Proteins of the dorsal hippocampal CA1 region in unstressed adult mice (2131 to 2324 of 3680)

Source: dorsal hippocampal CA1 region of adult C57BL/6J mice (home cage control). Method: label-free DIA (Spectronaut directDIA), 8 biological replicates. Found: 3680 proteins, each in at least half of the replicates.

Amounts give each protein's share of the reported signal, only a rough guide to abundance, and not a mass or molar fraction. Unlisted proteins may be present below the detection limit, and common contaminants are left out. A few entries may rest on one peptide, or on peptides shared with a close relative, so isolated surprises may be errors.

{"Rank": 2131, "Symbol": "Wdr45", "Protein name": "WD repeat domain phosphoinositide-interacting protein 4", "Amount (ppm)": 38, "Detected in": "8/8"}
{"Rank": 2132, "Symbol": "Csnk1a1", "Protein name": "Casein kinase I isoform alpha", "Amount (ppm)": 38, "Detected in": "8/8"}
{"Rank": 2133, "Symbol": "Cbx3", "Protein name": "Chromobox protein homolog 3", "Amount (ppm)": 38, "Detected in": "8/8"}
{"Rank": 2134, "Symbol": "Ppp2r5a", "Protein name": "Serine/threonine-protein phosphatase 2A 56 kDa regulatory subunit alpha isoform", "Amount (ppm)": 37, "Detected in": "8/8"}
{"Rank": 2135, "Symbol": "Fry", "Protein name": "Protein furry homolog", "Amount (ppm)": 37, "Detected in": "8/8"}
{"Rank": 2136, "Symbol": "Cul1", "Protein name": "Cullin-1", "Amount (ppm)": 37, "Detected in": "8/8"}
{"Rank": 2137, "Symbol": "Psip1", "Protein name": "PC4 and SFRS1-interacting protein", "Amount (ppm)": 37, "Detected in": "8/8"}
{"Rank": 2138, "Symbol": "Inf2", "Protein name": "Inverted formin-2", "Amount (ppm)": 37, "Detected in": "8/8"}
{"Rank": 2139, "Symbol": "Nedd4", "Protein name": "E3 ubiquitin-protein ligase NEDD4", "Amount (ppm)": 37, "Detected in": "8/8"}
{"Rank": 2140, "Symbol": "Hnrnpf", "Protein name": "Heterogeneous nuclear ribonucleoprotein F", "Amount (ppm)": 37, "Detected in": "8/8"}
{"Rank": 2141, "Symbol": "Ubl4a", "Protein name": "Ubiquitin-like protein 4A", "Amount (ppm)": 37, "Detected in": "8/8"}
{"Rank": 2142, "Symbol": "Anp32e", "Protein name": "Acidic leucine-rich nuclear phosphoprotein 32 family member E", "Amount (ppm)": 37, "Detected in": "8/8"}
{"Rank": 2143, "Symbol": "Gbe1", "Protein name": "1,4-alpha-glucan-branching enzyme", "Amount (ppm)": 37, "Detected in": "8/8"}
{"Rank": 2144, "Symbol": "Arhgef9", "Protein name": "Rho guanine nucleotide exchange factor 9", "Amount (ppm)": 37, "Detected in": "8/8"}
{"Rank": 2145, "Symbol": "Tusc3", "Protein name": "Dolichyl-diphosphooligosaccharide--protein glycosyltransferase subunit TUSC3", "Amount (ppm)": 37, "Detected in": "8/8"}
{"Rank": 2146, "Symbol": "Q8VE95", "Protein name": "UPF0598 protein C8orf82 homolog", "Amount (ppm)": 37, "Detected in": "8/8"}
{"Rank": 2147, "Symbol": "Nos1", "Protein name": "Nitric oxide synthase 1", "Amount (ppm)": 37, "Detected in": "8/8"}
{"Rank": 2148, "Symbol": "Emb", "Protein name": "Embigin", "Amount (ppm)": 37, "Detected in": "8/8"}
{"Rank": 2149, "Symbol": "Nudcd3", "Protein name": "NudC domain-containing protein 3", "Amount (ppm)": 37, "Detected in": "8/8"}
{"Rank": 2150, "Symbol": "Nop56", "Protein name": "Nucleolar protein 56", "Amount (ppm)": 37, "Detected in": "8/8"}
{"Rank": 2151, "Symbol": "Tmem43", "Protein name": "Transmembrane protein 43", "Amount (ppm)": 37, "Detected in": "8/8"}
{"Rank": 2152, "Symbol": "Pfdn5", "Protein name": "Prefoldin subunit 5", "Amount (ppm)": 37, "Detected in": "8/8"}
{"Rank": 2153, "Symbol": "Rras2", "Protein name": "Ras-related protein R-Ras2", "Amount (ppm)": 37, "Detected in": "8/8"}
{"Rank": 2154, "Symbol": "Ncstn", "Protein name": "Nicastrin", "Amount (ppm)": 37, "Detected in": "8/8"}
{"Rank": 2155, "Symbol": "Babam2", "Protein name": "BRISC and BRCA1-A complex member 2", "Amount (ppm)": 37, "Detected in": "8/8"}
{"Rank": 2156, "Symbol": "Ubfd1", "Protein name": "Ubiquitin domain-containing protein UBFD1", "Amount (ppm)": 37, "Detected in": "8/8"}
{"Rank": 2157, "Symbol": "Fbxo22", "Protein name": "F-box only protein 22", "Amount (ppm)": 37, "Detected in": "8/8"}
{"Rank": 2158, "Symbol": "Osbpl6", "Protein name": "Oxysterol-binding protein-related protein 6", "Amount (ppm)": 36, "Detected in": "8/8"}
{"Rank": 2159, "Symbol": "Sort1", "Protein name": "Sortilin", "Amount (ppm)": 36, "Detected in": "8/8"}
{"Rank": 2160, "Symbol": "Ptcd3", "Protein name": "Small ribosomal subunit protein mS39", "Amount (ppm)": 36, "Detected in": "6/8"}
{"Rank": 2161, "Symbol": "Fxyd6", "Protein name": "FXYD domain-containing ion transport regulator 6", "Amount (ppm)": 36, "Detected in": "7/8"}
{"Rank": 2162, "Symbol": "Dcun1d1", "Protein name": "DCN1-like protein 1", "Amount (ppm)": 36, "Detected in": "8/8"}
{"Rank": 2163, "Symbol": "Cryz", "Protein name": "Quinone oxidoreductase", "Amount (ppm)": 36, "Detected in": "8/8"}
{"Rank": 2164, "Symbol": "Ptk2", "Protein name": "Focal adhesion kinase 1", "Amount (ppm)": 36, "Detected in": "8/8"}
{"Rank": 2165, "Symbol": "Uchl5", "Protein name": "Ubiquitin carboxyl-terminal hydrolase isozyme L5", "Amount (ppm)": 36, "Detected in": "8/8"}
{"Rank": 2166, "Symbol": "Map7d2", "Protein name": "MAP7 domain-containing protein 2", "Amount (ppm)": 36, "Detected in": "8/8"}
{"Rank": 2167, "Symbol": "Olfm1", "Protein name": "Noelin", "Amount (ppm)": 36, "Detected in": "8/8"}
{"Rank": 2168, "Symbol": "Chmp6", "Protein name": "Charged multivesicular body protein 6", "Amount (ppm)": 36, "Detected in": "8/8"}
{"Rank": 2169, "Symbol": "Dtna", "Protein name": "Dystrobrevin alpha", "Amount (ppm)": 36, "Detected in": "8/8"}
{"Rank": 2170, "Symbol": "Kgd4", "Protein name": "Alpha-ketoglutarate dehydrogenase component 4", "Amount (ppm)": 36, "Detected in": "8/8"}
{"Rank": 2171, "Symbol": "Hsd17b11", "Protein name": "Estradiol 17-beta-dehydrogenase 11", "Amount (ppm)": 36, "Detected in": "8/8"}
{"Rank": 2172, "Symbol": "Rac3", "Protein name": "Ras-related C3 botulinum toxin substrate 3", "Amount (ppm)": 36, "Detected in": "8/8"}
{"Rank": 2173, "Symbol": "Pde4d", "Protein name": "3',5'-cyclic-AMP phosphodiesterase 4D", "Amount (ppm)": 36, "Detected in": "8/8"}
{"Rank": 2174, "Symbol": "Agfg2", "Protein name": "Arf-GAP domain and FG repeat-containing protein 2", "Amount (ppm)": 36, "Detected in": "8/8"}
{"Rank": 2175, "Symbol": "Atp6v1g1", "Protein name": "V-type proton ATPase subunit G 1", "Amount (ppm)": 36, "Detected in": "8/8"}
{"Rank": 2176, "Symbol": "Aprt", "Protein name": "Adenine phosphoribosyltransferase", "Amount (ppm)": 36, "Detected in": "8/8"}
{"Rank": 2177, "Symbol": "Erp44", "Protein name": "Endoplasmic reticulum resident protein 44", "Amount (ppm)": 36, "Detected in": "8/8"}
{"Rank": 2178, "Symbol": "Kcnj10", "Protein name": "ATP-sensitive inward rectifier potassium channel 10", "Amount (ppm)": 36, "Detected in": "8/8"}
{"Rank": 2179, "Symbol": "Vps16", "Protein name": "Vacuolar protein sorting-associated protein 16 homolog", "Amount (ppm)": 36, "Detected in": "8/8"}
{"Rank": 2180, "Symbol": "Ndufaf3", "Protein name": "NADH dehydrogenase [ubiquinone] 1 alpha subcomplex assembly factor 3", "Amount (ppm)": 36, "Detected in": "8/8"}
{"Rank": 2181, "Symbol": "Inpp5j", "Protein name": "Phosphatidylinositol 4,5-bisphosphate 5-phosphatase A", "Amount (ppm)": 36, "Detected in": "8/8"}
{"Rank": 2182, "Symbol": "Tsc2", "Protein name": "Tuberin", "Amount (ppm)": 36, "Detected in": "8/8"}
{"Rank": 2183, "Symbol": "Stxbp3", "Protein name": "Syntaxin-binding protein 3", "Amount (ppm)": 36, "Detected in": "8/8"}
{"Rank": 2184, "Symbol": "Cnnm1", "Protein name": "Metal transporter CNNM1", "Amount (ppm)": 36, "Detected in": "8/8"}
{"Rank": 2185, "Symbol": "Itm2c", "Protein name": "Integral membrane protein 2C", "Amount (ppm)": 35, "Detected in": "8/8"}
{"Rank": 2186, "Symbol": "Camkk2", "Protein name": "Calcium/calmodulin-dependent protein kinase kinase 2", "Amount (ppm)": 35, "Detected in": "8/8"}
{"Rank": 2187, "Symbol": "Smyd5", "Protein name": "Protein-lysine N-trimethyltransferase SMYD5", "Amount (ppm)": 35, "Detected in": "8/8"}
{"Rank": 2188, "Symbol": "Rmdn3", "Protein name": "Regulator of microtubule dynamics protein 3", "Amount (ppm)": 35, "Detected in": "8/8"}
{"Rank": 2189, "Symbol": "Ric8a", "Protein name": "Chaperone Ric-8A", "Amount (ppm)": 35, "Detected in": "8/8"}
{"Rank": 2190, "Symbol": "Dctn6", "Protein name": "Dynactin subunit 6", "Amount (ppm)": 35, "Detected in": "8/8"}
{"Rank": 2191, "Symbol": "Pde6d", "Protein name": "Retinal rod rhodopsin-sensitive cGMP 3',5'-cyclic phosphodiesterase subunit delta", "Amount (ppm)": 35, "Detected in": "8/8"}
{"Rank": 2192, "Symbol": "Lztfl1", "Protein name": "Leucine zipper transcription factor-like protein 1", "Amount (ppm)": 35, "Detected in": "8/8"}
{"Rank": 2193, "Symbol": "Slc27a1", "Protein name": "Long-chain fatty acid transport protein 1", "Amount (ppm)": 35, "Detected in": "8/8"}
{"Rank": 2194, "Symbol": "Emd", "Protein name": "Emerin", "Amount (ppm)": 35, "Detected in": "8/8"}
{"Rank": 2195, "Symbol": "Gnpda1", "Protein name": "Glucosamine-6-phosphate deaminase 1", "Amount (ppm)": 35, "Detected in": "8/8"}
{"Rank": 2196, "Symbol": "Tecr", "Protein name": "Very-long-chain enoyl-CoA reductase", "Amount (ppm)": 35, "Detected in": "8/8"}
{"Rank": 2197, "Symbol": "Adcy5", "Protein name": "Adenylate cyclase type 5", "Amount (ppm)": 35, "Detected in": "8/8"}
{"Rank": 2198, "Symbol": "Zfr", "Protein name": "Zinc finger RNA-binding protein", "Amount (ppm)": 35, "Detected in": "8/8"}
{"Rank": 2199, "Symbol": "Bckdhb", "Protein name": "2-oxoisovalerate dehydrogenase subunit beta, mitochondrial", "Amount (ppm)": 35, "Detected in": "8/8"}
{"Rank": 2200, "Symbol": "Cmtm5", "Protein name": "CKLF-like MARVEL transmembrane domain-containing protein 5", "Amount (ppm)": 35, "Detected in": "8/8"}
{"Rank": 2201, "Symbol": "Sarm1", "Protein name": "NAD(+) hydrolase SARM1", "Amount (ppm)": 35, "Detected in": "8/8"}
{"Rank": 2202, "Symbol": "Bcat2", "Protein name": "Branched-chain-amino-acid aminotransferase, mitochondrial", "Amount (ppm)": 35, "Detected in": "8/8"}
{"Rank": 2203, "Symbol": "Copb1", "Protein name": "Coatomer subunit beta", "Amount (ppm)": 35, "Detected in": "8/8"}
{"Rank": 2204, "Symbol": "Cryzl1", "Protein name": "Quinone oxidoreductase-like protein 1", "Amount (ppm)": 35, "Detected in": "8/8"}
{"Rank": 2205, "Symbol": "Ahsg", "Protein name": "Alpha-2-HS-glycoprotein", "Amount (ppm)": 35, "Detected in": "7/8"}
{"Rank": 2206, "Symbol": "Reep5", "Protein name": "Receptor expression-enhancing protein 5", "Amount (ppm)": 35, "Detected in": "8/8"}
{"Rank": 2207, "Symbol": "Hnrnpdl", "Protein name": "Heterogeneous nuclear ribonucleoprotein D-like", "Amount (ppm)": 35, "Detected in": "8/8"}
{"Rank": 2208, "Symbol": "Exoc6b", "Protein name": "Exocyst complex component 6B", "Amount (ppm)": 35, "Detected in": "8/8"}
{"Rank": 2209, "Symbol": "Svop", "Protein name": "Synaptic vesicle 2-related protein", "Amount (ppm)": 35, "Detected in": "8/8"}
{"Rank": 2210, "Symbol": "Kifap3", "Protein name": "Kinesin-associated protein 3", "Amount (ppm)": 35, "Detected in": "8/8"}
{"Rank": 2211, "Symbol": "Clip1", "Protein name": "CAP-Gly domain-containing linker protein 1", "Amount (ppm)": 34, "Detected in": "8/8"}
{"Rank": 2212, "Symbol": "Vps33b", "Protein name": "Vacuolar protein sorting-associated protein 33B", "Amount (ppm)": 34, "Detected in": "8/8"}
{"Rank": 2213, "Symbol": "Wdfy3", "Protein name": "WD repeat and FYVE domain-containing protein 3", "Amount (ppm)": 34, "Detected in": "8/8"}
{"Rank": 2214, "Symbol": "Asl", "Protein name": "Argininosuccinate lyase", "Amount (ppm)": 34, "Detected in": "8/8"}
{"Rank": 2215, "Symbol": "Srp68", "Protein name": "Signal recognition particle subunit SRP68", "Amount (ppm)": 34, "Detected in": "8/8"}
{"Rank": 2216, "Symbol": "Cops6", "Protein name": "COP9 signalosome complex subunit 6", "Amount (ppm)": 34, "Detected in": "8/8"}
{"Rank": 2217, "Symbol": "Emc1", "Protein name": "ER membrane protein complex subunit 1", "Amount (ppm)": 34, "Detected in": "8/8"}
{"Rank": 2218, "Symbol": "Lrrc8a", "Protein name": "Volume-regulated anion channel subunit LRRC8A", "Amount (ppm)": 34, "Detected in": "8/8"}
{"Rank": 2219, "Symbol": "Top1", "Protein name": "DNA topoisomerase 1", "Amount (ppm)": 34, "Detected in": "8/8"}
{"Rank": 2220, "Symbol": "Vps52", "Protein name": "Vacuolar protein sorting-associated protein 52 homolog", "Amount (ppm)": 34, "Detected in": "8/8"}
{"Rank": 2221, "Symbol": "Rabep1", "Protein name": "Rab GTPase-binding effector protein 1", "Amount (ppm)": 34, "Detected in": "8/8"}
{"Rank": 2222, "Symbol": "Sgsm1", "Protein name": "Small G protein signaling modulator 1", "Amount (ppm)": 34, "Detected in": "8/8"}
{"Rank": 2223, "Symbol": "Caprin1", "Protein name": "Caprin-1", "Amount (ppm)": 34, "Detected in": "8/8"}
{"Rank": 2224, "Symbol": "Kcnc1", "Protein name": "Voltage-gated potassium channel KCNC1", "Amount (ppm)": 34, "Detected in": "8/8"}
{"Rank": 2225, "Symbol": "Dmwd", "Protein name": "Dystrophia myotonica WD repeat-containing protein", "Amount (ppm)": 34, "Detected in": "8/8"}
{"Rank": 2226, "Symbol": "Cyth1", "Protein name": "Cytohesin-1", "Amount (ppm)": 34, "Detected in": "8/8"}
{"Rank": 2227, "Symbol": "Nectin1", "Protein name": "Nectin-1", "Amount (ppm)": 34, "Detected in": "8/8"}
{"Rank": 2228, "Symbol": "Gde1", "Protein name": "Glycerophosphodiester phosphodiesterase 1", "Amount (ppm)": 34, "Detected in": "8/8"}
{"Rank": 2229, "Symbol": "Syn3", "Protein name": "Synapsin-3", "Amount (ppm)": 34, "Detected in": "8/8"}
{"Rank": 2230, "Symbol": "Stoml2", "Protein name": "Stomatin-like protein 2, mitochondrial", "Amount (ppm)": 34, "Detected in": "8/8"}
{"Rank": 2231, "Symbol": "Ptpn23", "Protein name": "Tyrosine-protein phosphatase non-receptor type 23", "Amount (ppm)": 34, "Detected in": "8/8"}
{"Rank": 2232, "Symbol": "Avl9", "Protein name": "Late secretory pathway protein AVL9 homolog", "Amount (ppm)": 34, "Detected in": "8/8"}
{"Rank": 2233, "Symbol": "Retreg3", "Protein name": "Reticulophagy regulator 3", "Amount (ppm)": 34, "Detected in": "8/8"}
{"Rank": 2234, "Symbol": "Eif3k", "Protein name": "Eukaryotic translation initiation factor 3 subunit K", "Amount (ppm)": 34, "Detected in": "8/8"}
{"Rank": 2235, "Symbol": "Kcnc3", "Protein name": "Voltage-gated potassium channel KCNC3", "Amount (ppm)": 34, "Detected in": "8/8"}
{"Rank": 2236, "Symbol": "Nmt2", "Protein name": "Glycylpeptide N-tetradecanoyltransferase 2", "Amount (ppm)": 34, "Detected in": "8/8"}
{"Rank": 2237, "Symbol": "Copg1", "Protein name": "Coatomer subunit gamma-1", "Amount (ppm)": 34, "Detected in": "8/8"}
{"Rank": 2238, "Symbol": "Rab27b", "Protein name": "Ras-related protein Rab-27B", "Amount (ppm)": 34, "Detected in": "8/8"}
{"Rank": 2239, "Symbol": "Ctnna1", "Protein name": "Catenin alpha-1", "Amount (ppm)": 34, "Detected in": "8/8"}
{"Rank": 2240, "Symbol": "Api5", "Protein name": "Apoptosis inhibitor 5", "Amount (ppm)": 34, "Detected in": "8/8"}
{"Rank": 2241, "Symbol": "Ube2z", "Protein name": "Ubiquitin-conjugating enzyme E2 Z", "Amount (ppm)": 33, "Detected in": "8/8"}
{"Rank": 2242, "Symbol": "Luc7l3", "Protein name": "Luc7-like protein 3", "Amount (ppm)": 33, "Detected in": "8/8"}
{"Rank": 2243, "Symbol": "Ppm1b", "Protein name": "Protein phosphatase 1B", "Amount (ppm)": 33, "Detected in": "8/8"}
{"Rank": 2244, "Symbol": "Dgkq", "Protein name": "Diacylglycerol kinase theta", "Amount (ppm)": 33, "Detected in": "8/8"}
{"Rank": 2245, "Symbol": "Luc7l2", "Protein name": "Putative RNA-binding protein Luc7-like 2", "Amount (ppm)": 33, "Detected in": "8/8"}
{"Rank": 2246, "Symbol": "Hcn2", "Protein name": "Potassium/sodium hyperpolarization-activated cyclic nucleotide-gated channel 2", "Amount (ppm)": 33, "Detected in": "8/8"}
{"Rank": 2247, "Symbol": "Plaa", "Protein name": "Phospholipase A-2-activating protein", "Amount (ppm)": 33, "Detected in": "8/8"}
{"Rank": 2248, "Symbol": "Agpat4", "Protein name": "1-acyl-sn-glycerol-3-phosphate acyltransferase delta", "Amount (ppm)": 33, "Detected in": "8/8"}
{"Rank": 2249, "Symbol": "Plppr2", "Protein name": "Phospholipid phosphatase-related protein type 2", "Amount (ppm)": 33, "Detected in": "8/8"}
{"Rank": 2250, "Symbol": "Sh2d5", "Protein name": "SH2 domain-containing protein 5", "Amount (ppm)": 33, "Detected in": "8/8"}
{"Rank": 2251, "Symbol": "Rmdn1", "Protein name": "Regulator of microtubule dynamics protein 1", "Amount (ppm)": 33, "Detected in": "8/8"}
{"Rank": 2252, "Symbol": "Rasgrf1", "Protein name": "Ras-specific guanine nucleotide-releasing factor 1", "Amount (ppm)": 33, "Detected in": "8/8"}
{"Rank": 2253, "Symbol": "Btbd17", "Protein name": "BTB/POZ domain-containing protein 17", "Amount (ppm)": 33, "Detected in": "8/8"}
{"Rank": 2254, "Symbol": "Ipo4", "Protein name": "Importin-4", "Amount (ppm)": 33, "Detected in": "8/8"}
{"Rank": 2255, "Symbol": "Ubap2l", "Protein name": "Ubiquitin-associated protein 2-like", "Amount (ppm)": 33, "Detected in": "8/8"}
{"Rank": 2256, "Symbol": "Tsfm", "Protein name": "Elongation factor Ts, mitochondrial", "Amount (ppm)": 33, "Detected in": "8/8"}
{"Rank": 2257, "Symbol": "Lgi3", "Protein name": "Leucine-rich repeat LGI family member 3", "Amount (ppm)": 33, "Detected in": "8/8"}
{"Rank": 2258, "Symbol": "Grm1", "Protein name": "Metabotropic glutamate receptor 1", "Amount (ppm)": 33, "Detected in": "8/8"}
{"Rank": 2259, "Symbol": "Picalm", "Protein name": "Phosphatidylinositol-binding clathrin assembly protein", "Amount (ppm)": 33, "Detected in": "8/8"}
{"Rank": 2260, "Symbol": "Klhl22", "Protein name": "Kelch-like protein 22", "Amount (ppm)": 33, "Detected in": "8/8"}
{"Rank": 2261, "Symbol": "Arhgap35", "Protein name": "Rho GTPase-activating protein 35", "Amount (ppm)": 33, "Detected in": "8/8"}
{"Rank": 2262, "Symbol": "Pdpr", "Protein name": "Pyruvate dehydrogenase phosphatase regulatory subunit, mitochondrial", "Amount (ppm)": 33, "Detected in": "8/8"}
{"Rank": 2263, "Symbol": "Vta1", "Protein name": "Vacuolar protein sorting-associated protein VTA1 homolog", "Amount (ppm)": 33, "Detected in": "8/8"}
{"Rank": 2264, "Symbol": "Cisd2", "Protein name": "CDGSH iron-sulfur domain-containing protein 2", "Amount (ppm)": 33, "Detected in": "8/8"}
{"Rank": 2265, "Symbol": "Ttc9", "Protein name": "Tetratricopeptide repeat protein 9A", "Amount (ppm)": 33, "Detected in": "8/8"}
{"Rank": 2266, "Symbol": "Plxnb1", "Protein name": "Plexin-B1", "Amount (ppm)": 33, "Detected in": "8/8"}
{"Rank": 2267, "Symbol": "Ppm1f", "Protein name": "Protein phosphatase 1F", "Amount (ppm)": 33, "Detected in": "8/8"}
{"Rank": 2268, "Symbol": "Acbd3", "Protein name": "Golgi resident protein GCP60", "Amount (ppm)": 33, "Detected in": "8/8"}
{"Rank": 2269, "Symbol": "Pik3c3", "Protein name": "Phosphatidylinositol 3-kinase catalytic subunit type 3", "Amount (ppm)": 33, "Detected in": "8/8"}
{"Rank": 2270, "Symbol": "Stim1", "Protein name": "Stromal interaction molecule 1", "Amount (ppm)": 33, "Detected in": "8/8"}
{"Rank": 2271, "Symbol": "Czib", "Protein name": "CXXC motif containing zinc binding protein", "Amount (ppm)": 33, "Detected in": "8/8"}
{"Rank": 2272, "Symbol": "Tm9sf3", "Protein name": "Transmembrane 9 superfamily member 3", "Amount (ppm)": 33, "Detected in": "7/8"}
{"Rank": 2273, "Symbol": "Gtpbp1", "Protein name": "GTP-binding protein 1", "Amount (ppm)": 33, "Detected in": "8/8"}
{"Rank": 2274, "Symbol": "Lysmd1", "Protein name": "LysM and putative peptidoglycan-binding domain-containing protein 1", "Amount (ppm)": 33, "Detected in": "8/8"}
{"Rank": 2275, "Symbol": "Arl6", "Protein name": "ADP-ribosylation factor-like protein 6", "Amount (ppm)": 33, "Detected in": "8/8"}
{"Rank": 2276, "Symbol": "Suclg2", "Protein name": "Succinate--CoA ligase [GDP-forming] subunit beta, mitochondrial", "Amount (ppm)": 33, "Detected in": "8/8"}
{"Rank": 2277, "Symbol": "Qars1", "Protein name": "Glutamine--tRNA ligase", "Amount (ppm)": 32, "Detected in": "8/8"}
{"Rank": 2278, "Symbol": "Snrpa", "Protein name": "U1 small nuclear ribonucleoprotein A", "Amount (ppm)": 32, "Detected in": "8/8"}
{"Rank": 2279, "Symbol": "Mapk10", "Protein name": "Mitogen-activated protein kinase 10", "Amount (ppm)": 32, "Detected in": "8/8"}
{"Rank": 2280, "Symbol": "Rabgap1", "Protein name": "Rab GTPase-activating protein 1", "Amount (ppm)": 32, "Detected in": "8/8"}
{"Rank": 2281, "Symbol": "Denr", "Protein name": "Density-regulated protein", "Amount (ppm)": 32, "Detected in": "8/8"}
{"Rank": 2282, "Symbol": "Ptgr3", "Protein name": "Prostaglandin reductase-3", "Amount (ppm)": 32, "Detected in": "8/8"}
{"Rank": 2283, "Symbol": "Ubqln1", "Protein name": "Ubiquilin-1", "Amount (ppm)": 32, "Detected in": "8/8"}
{"Rank": 2284, "Symbol": "Comt", "Protein name": "Catechol O-methyltransferase", "Amount (ppm)": 32, "Detected in": "8/8"}
{"Rank": 2285, "Symbol": "Pex14", "Protein name": "Peroxisomal membrane protein PEX14", "Amount (ppm)": 32, "Detected in": "8/8"}
{"Rank": 2286, "Symbol": "Cpsf6", "Protein name": "Cleavage and polyadenylation specificity factor subunit 6", "Amount (ppm)": 32, "Detected in": "8/8"}
{"Rank": 2287, "Symbol": "Mtfr1l", "Protein name": "Mitochondrial fission regulator 1-like", "Amount (ppm)": 32, "Detected in": "8/8"}
{"Rank": 2288, "Symbol": "Akt1s1", "Protein name": "Proline-rich AKT1 substrate 1", "Amount (ppm)": 32, "Detected in": "8/8"}
{"Rank": 2289, "Symbol": "Asphd2", "Protein name": "Aspartate beta-hydroxylase domain-containing protein 2", "Amount (ppm)": 32, "Detected in": "8/8"}
{"Rank": 2290, "Symbol": "Stt3a", "Protein name": "Dolichyl-diphosphooligosaccharide--protein glycosyltransferase subunit STT3A", "Amount (ppm)": 32, "Detected in": "8/8"}
{"Rank": 2291, "Symbol": "Lamtor1", "Protein name": "Ragulator complex protein LAMTOR1", "Amount (ppm)": 32, "Detected in": "8/8"}
{"Rank": 2292, "Symbol": "Kcna4", "Protein name": "Potassium voltage-gated channel subfamily A member 4", "Amount (ppm)": 32, "Detected in": "8/8"}
{"Rank": 2293, "Symbol": "Tnpo2", "Protein name": "Transportin-2", "Amount (ppm)": 32, "Detected in": "8/8"}
{"Rank": 2294, "Symbol": "Elp3", "Protein name": "Elongator complex protein 3", "Amount (ppm)": 32, "Detected in": "8/8"}
{"Rank": 2295, "Symbol": "Lsm4", "Protein name": "U6 snRNA-associated Sm-like protein LSm4", "Amount (ppm)": 32, "Detected in": "8/8"}
{"Rank": 2296, "Symbol": "Purg", "Protein name": "Purine-rich element-binding protein gamma", "Amount (ppm)": 32, "Detected in": "8/8"}
{"Rank": 2297, "Symbol": "Stt3b", "Protein name": "Dolichyl-diphosphooligosaccharide--protein glycosyltransferase subunit STT3B", "Amount (ppm)": 32, "Detected in": "8/8"}
{"Rank": 2298, "Symbol": "Ranbp3", "Protein name": "Ran-binding protein 3", "Amount (ppm)": 32, "Detected in": "8/8"}
{"Rank": 2299, "Symbol": "Itgav", "Protein name": "Integrin alpha-V", "Amount (ppm)": 31, "Detected in": "8/8"}
{"Rank": 2300, "Symbol": "Gpcpd1", "Protein name": "Glycerophosphocholine phosphodiesterase GPCPD1", "Amount (ppm)": 31, "Detected in": "8/8"}
{"Rank": 2301, "Symbol": "Mtmr9", "Protein name": "Myotubularin-related protein 9", "Amount (ppm)": 31, "Detected in": "8/8"}
{"Rank": 2302, "Symbol": "Mmab", "Protein name": "Corrinoid adenosyltransferase MMAB", "Amount (ppm)": 31, "Detected in": "8/8"}
{"Rank": 2303, "Symbol": "Tars3", "Protein name": "Threonine--tRNA ligase 2, cytoplasmic", "Amount (ppm)": 31, "Detected in": "8/8"}
{"Rank": 2304, "Symbol": "Iscu", "Protein name": "Iron-sulfur cluster assembly enzyme ISCU", "Amount (ppm)": 31, "Detected in": "8/8"}
{"Rank": 2305, "Symbol": "Gfer", "Protein name": "FAD-linked sulfhydryl oxidase ALR", "Amount (ppm)": 31, "Detected in": "8/8"}
{"Rank": 2306, "Symbol": "Eif2s2", "Protein name": "Eukaryotic translation initiation factor 2 subunit 2", "Amount (ppm)": 31, "Detected in": "8/8"}
{"Rank": 2307, "Symbol": "Rasgrp1", "Protein name": "RAS guanyl-releasing protein 1", "Amount (ppm)": 31, "Detected in": "8/8"}
{"Rank": 2308, "Symbol": "Hdlbp", "Protein name": "Vigilin", "Amount (ppm)": 31, "Detected in": "8/8"}
{"Rank": 2309, "Symbol": "Faf2", "Protein name": "FAS-associated factor 2", "Amount (ppm)": 31, "Detected in": "8/8"}
{"Rank": 2310, "Symbol": "Selenbp1", "Protein name": "Methanethiol oxidase", "Amount (ppm)": 31, "Detected in": "8/8"}
{"Rank": 2311, "Symbol": "Ndufaf2", "Protein name": "NADH dehydrogenase [ubiquinone] 1 alpha subcomplex assembly factor 2", "Amount (ppm)": 31, "Detected in": "8/8"}
{"Rank": 2312, "Symbol": "Hnrnpul1", "Protein name": "Heterogeneous nuclear ribonucleoprotein U-like protein 1", "Amount (ppm)": 31, "Detected in": "8/8"}
{"Rank": 2313, "Symbol": "Txndc17", "Protein name": "Thioredoxin domain-containing protein 17", "Amount (ppm)": 31, "Detected in": "8/8"}
{"Rank": 2314, "Symbol": "Mical3", "Protein name": "[F-actin]-monooxygenase MICAL3", "Amount (ppm)": 31, "Detected in": "8/8"}
{"Rank": 2315, "Symbol": "Kiaa1549", "Protein name": "UPF0606 protein KIAA1549", "Amount (ppm)": 31, "Detected in": "8/8"}
{"Rank": 2316, "Symbol": "Mapk9", "Protein name": "Mitogen-activated protein kinase 9", "Amount (ppm)": 31, "Detected in": "8/8"}
{"Rank": 2317, "Symbol": "Coq3", "Protein name": "Ubiquinone biosynthesis O-methyltransferase, mitochondrial", "Amount (ppm)": 31, "Detected in": "8/8"}
{"Rank": 2318, "Symbol": "Adsl", "Protein name": "Adenylosuccinate lyase", "Amount (ppm)": 31, "Detected in": "8/8"}
{"Rank": 2319, "Symbol": "Gipc1", "Protein name": "PDZ domain-containing protein GIPC1", "Amount (ppm)": 31, "Detected in": "8/8"}
{"Rank": 2320, "Symbol": "Cfap418", "Protein name": "Cilia- and flagella-associated protein 418", "Amount (ppm)": 31, "Detected in": "8/8"}
{"Rank": 2321, "Symbol": "Mtnd5", "Protein name": "NADH-ubiquinone oxidoreductase chain 5", "Amount (ppm)": 31, "Detected in": "8/8"}
{"Rank": 2322, "Symbol": "Atl2", "Protein name": "Atlastin-2", "Amount (ppm)": 31, "Detected in": "8/8"}
{"Rank": 2323, "Symbol": "Armt1", "Protein name": "Damage-control phosphatase ARMT1", "Amount (ppm)": 31, "Detected in": "8/8"}
{"Rank": 2324, "Symbol": "Arl8a", "Protein name": "ADP-ribosylation factor-like protein 8A", "Amount (ppm)": 31, "Detected in": "8/8"}